# XNP (Transcriptional regulator ATRX homolog), Drosophila melanogaster

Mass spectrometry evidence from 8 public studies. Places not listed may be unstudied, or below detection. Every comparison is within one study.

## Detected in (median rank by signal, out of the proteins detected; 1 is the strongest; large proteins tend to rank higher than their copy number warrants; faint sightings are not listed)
prepupa	rank 490 of 6900 (1 study)
S2R+ cells	rank 830 of 4200 (1 study)
larva	rank 1600 of 5100 (2 studies, 510 to 2600)
preblastoderm embryo extract	rank 1200 of 2500 (1 study)
head	rank 3700 of 5800 (2 studies, 3100 to 4300)

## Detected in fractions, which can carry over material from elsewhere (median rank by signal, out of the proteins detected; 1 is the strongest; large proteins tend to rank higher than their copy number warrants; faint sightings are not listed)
L2-4 cells, final pellet	rank 660 of 3300 (1 study)

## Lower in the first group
P. entomophila infection (6 h) vs uninfected [dissected guts of adult male Drosophila melanogaster]: 1.6-fold (n=5)
P. entomophila infection (16 h) vs uninfected [dissected guts of adult female Drosophila melanogaster]: 1.6-fold (n=5)